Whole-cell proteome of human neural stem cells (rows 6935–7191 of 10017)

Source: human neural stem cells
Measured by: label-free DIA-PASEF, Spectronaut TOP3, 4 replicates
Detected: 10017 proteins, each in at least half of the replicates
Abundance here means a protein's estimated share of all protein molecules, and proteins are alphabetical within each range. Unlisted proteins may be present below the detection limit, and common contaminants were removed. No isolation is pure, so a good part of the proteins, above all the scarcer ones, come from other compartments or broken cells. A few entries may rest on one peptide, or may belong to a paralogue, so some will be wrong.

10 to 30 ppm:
gene_name	known_location
ABHD13	membrane
ABHD4	
ACBD7	
ACTR8	nucleus and chromosome
AKIRIN1	nucleus
ALDH1L2	mitochondrion
ALPK1	cytoplasm and cytosol
AMACR	peroxisome and mitochondrion
ANKRD27	early endosome and late endosome
ANO8	cell membrane
AP1S3	Golgi and cytoplasmic vesicle membrane
ARV1	endoplasmic reticulum
ASDURF	cytoplasm
ATF3	nucleus
ATP13A3	recycling endosome membrane and early endosome membrane
ATP5MGL	mitochondrion
ATP9A	early endosome membrane and recycling endosome membrane
ATRIP	nucleus
BACE1	cell membrane and Golgi
BCL2	mitochondrion and nucleus
BEND5	
BLOC1S6	cytoplasm and membrane
BLTP2	cell membrane and endoplasmic reticulum
BRMS1	nucleus and cytoplasm
C19orf47	
C1orf226	
C2orf76	
CAPN6	cytoplasm and perinuclear region
CCDC28A	
CCDC28B	cytoplasm and cytoskeleton
CCDC71L	
CCDC92	cytoplasm and cytoskeleton
CCNF	nucleus and cytoplasm
CCNL2	nucleus and nucleoplasm
CDKN1C	nucleus
CENPB	nucleus and chromosome
CENPM	nucleus and cytoplasm
CENPN	nucleus and chromosome
CEP57	nucleus and cytoplasm
CHCHD4	mitochondrion
CHSY1	Golgi and secreted
CLIP3	cell membrane and cytoplasm
CMTM6	cell membrane and early endosome membrane
CSTPP1	cytoplasm and cytoskeleton
CTU1	cytoplasm
CYRIA	membrane
DAPK1	cytoplasm and cytoskeleton
DEAF1	nucleus and cytoplasm
DENND11	
DENND2A	cytoplasm and cytoskeleton
DGKZ	nucleus and cytoplasm
DMRTA2	nucleus
DOP1B	early endosome membrane and Golgi
DPH1	nucleus and cytoplasm
E2F2	nucleus
E2F3	nucleus
EDRF1	nucleus
EEF2K	
EEPD1	
EIF2AK3	endoplasmic reticulum
ELAC1	cytoplasm and cytosol
ENTR1	cytoplasm and early endosome
EPHB3	cell membrane and cell projection
ERICH1	
ESS2	nucleus
ETFRF1	mitochondrion
FAM110A	cytoplasm and cytoskeleton
FAM117B	
FAM200C	
FANCC	nucleus and cytoplasm
FARS2	mitochondrion
FBLIM1	cell junction and focal adhesion
FBXO42	
FBXO45	secreted and postsynaptic cell membrane
FBXO5	nucleus and cytoplasm
FBXW9	
FEM1B	cytoplasm and nucleus
FHIT	cytoplasm and mitochondrion
FKBPL	
FN1	secreted and extracellular space
FRY	cytoplasm and cytoskeleton
FRZB	secreted
GABRA3	postsynaptic cell membrane and cell membrane
GARRE1	cytoplasm and p-body
GBA2	endoplasmic reticulum and Golgi
GEMIN6	nucleus and nucleoplasm
GLUD2	mitochondrion
GPATCH11	chromosome and centromere
GZF1	cytoplasm and nucleus
HOOK1	cytoplasm and cytoskeleton
HPS3	cytoplasm and cytosol
HSBP1	nucleus
HSPA12A	cytoplasm and nucleus
IFT20	Golgi and cytoplasm
IFT46	cytoplasm and cytoskeleton
IGFBP5	secreted and cytoplasm
IKBKB	cytoplasm and nucleus
IKBKG	cytoplasm and nucleus
INAVA	nucleus and cytoplasm
INSIG1	endoplasmic reticulum
INTS6L	
IQCD	cytoplasm and cytoskeleton
ISCA2	mitochondrion
ITGA3	cell membrane and cell projection
JMJD1C	nucleus
KAT7	nucleus and chromosome
KBTBD2	
KCMF1	cytoplasm and late endosome
KCNJ13	membrane and cell membrane
KCTD9	
KLHDC2	nucleus
KLHL25	
KLHL5	cytoplasm and cytoskeleton
LEMD3	nucleus
LRP1B	membrane
MAOA	mitochondrion
MAP3K11	cytoplasm and cytoskeleton
MAPKAP1	cell membrane and endoplasmic reticulum
MCF2L	cytoplasm and cell membrane
METTL2A	cytoplasm
MEX3D	cytoplasm and nucleus
MIER3	nucleus
MINDY4	
MMAA	mitochondrion and cytoplasm
MMP15	membrane
MOCS1	
MPC1	mitochondrion
MPDU1	membrane
MPLKIP	nucleus and cytoplasm
MRPS33	mitochondrion
MTMR3	cytoplasm and cytosol
MYL4	
MZT2A	cytoplasm and cytoskeleton
NOMO1	endoplasmic reticulum
NPEPL1	
NUS1	endoplasmic reticulum
OAF	
OFD1	cytoplasm and cytoskeleton
ORAI2	cell membrane
OSBPL2	cytoplasm and cytosol
PABIR2	
PACS2	endoplasmic reticulum and mitochondrion
PALM3	cytoplasm and cell membrane
PARP4	cytoplasm and nucleus
PCMTD2	cytoplasm
PDCD7	nucleus
PEX1	cytoplasm and cytosol
PFN3	cytoplasm and cytoskeleton
PHF19	nucleus
PHRF1	
PI4KB	endomembrane system and mitochondrion
PIAS3	cytoplasm and nucleus
PIGN	endoplasmic reticulum
PIK3CA	
PIK3R2	
PKDCC	secreted and Golgi
PLBD1	lysosome
POMGNT1	Golgi
PPP1R3D	
PPP2R5A	cytoplasm and nucleus
PRKX	cytoplasm and nucleus
PTP4A2	cell membrane and early endosome
PTPN5	endoplasmic reticulum
PWWP2A	nucleus
RAB11A	cell membrane and endosome membrane
RAB40C	cell membrane and cytoplasm
RAD51C	nucleus and cytoplasm
RCBTB1	nucleus
RCBTB2	cytoplasmic vesicle and secretory vesicle
RECQL4	cytoplasm and nucleus
REST	nucleus and cytoplasm
RFLNB	cytoplasm and cytoskeleton
RIOK3	cytoplasm
RIOX2	nucleus and nucleolus
RNF146	cytoplasm and cytosol
RNF216	cytoplasm and cytoplasmic vesicle
RP9	nucleus
RPP21	nucleus and nucleolus
RUNDC1	
SENP8	
SETD5	nucleus and chromosome
SFXN4	mitochondrion
SH3KBP1	cytoplasm and cytoskeleton
SIK2	cytoplasm and endoplasmic reticulum
SIX4	nucleus and cytoplasm
SLC16A3	cell membrane and basolateral cell membrane
SLC25A40	mitochondrion
SLC25A53	mitochondrion
SLC26A6	cell membrane and apical cell membrane
SLC35E3	membrane
SLC39A3	cell membrane and apical cell membrane
SLX4IP	
SMPD1	lysosome and lipid droplet
SNAPC3	nucleus
SNCA	cytoplasm and membrane
SNTG1	cytoplasm and cytoskeleton
SNX13	early endosome membrane
SNX19	early endosome membrane and cytoplasmic vesicle membrane
SNX24	cytoplasmic vesicle membrane
SOWAHA	
SPTBN5	cytoplasm and cytoskeleton
SPTY2D1	nucleus and nucleolus
SRF	nucleus
STARD10	cell projection and cilium
STK10	cell membrane
STX2	membrane
TAF1	nucleus
TBL1Y	nucleus
TECTA	cell membrane and secreted
TENM1	cell membrane and nucleus
TGM2	cytoplasm and cytosol
THTPA	cytoplasm
TMCO6	membrane
TMEM35B	membrane
TMEM51	membrane
TNC	secreted and extracellular space
TNRC6A	cytoplasm and p-body
TPRN	cell projection and stereocilium
TRIM3	cytoplasm and early endosome
TRIM46	cell projection and axon
TRIT1	mitochondrion and cytoplasm
TRUB2	mitochondrion
TSC22D4	nucleus and cytoplasm
TXNDC16	secreted and endoplasmic reticulum
UBASH3B	cytoplasm and nucleus
UBE2J2	endoplasmic reticulum
UCK1	
ULK3	cytoplasm
UPRT	cytoplasm and nucleus
UQCC5	mitochondrion
VPS41	endosome membrane and late endosome membrane
VPS54	Golgi and membrane
WDR17	
WDR47	cytoplasm and cytoskeleton
WDR83	cytoplasm and lysosome
WIPF3	cytoplasm
WNT8B	secreted and extracellular space
YAE1	cytoplasm and nucleus
YBX2	cytoplasm and nucleus
YJU2	nucleus
ZBTB40	nucleus
ZBTB44	nucleus
ZDHHC4	endoplasmic reticulum and Golgi
ZFP37	nucleus
ZFYVE21	cell junction and focal adhesion
ZNF217	nucleus
ZNF248	nucleus
ZNF263	nucleus
ZNF420	nucleus
ZNF451	nucleus and pml body
ZNF460	nucleus
ZNF581	nucleus
ZNF639	nucleus
ZNF771	nucleus
ZNHIT6	
ZRANB3	nucleus and chromosome
ZSCAN2	nucleus